# Methionine synthase (NCU10020) in Neurospora crassa [Q7S0I6]

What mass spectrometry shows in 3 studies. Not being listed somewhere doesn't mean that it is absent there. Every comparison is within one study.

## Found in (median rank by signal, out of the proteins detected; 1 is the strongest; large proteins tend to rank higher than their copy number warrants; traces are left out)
  conidia — no. 120 of 3600 (1 study)
  mycelium — no. 420 of 3600 (1 study)
  cultured cells — no. 530 of 3200 (2 studies, 340 to 720)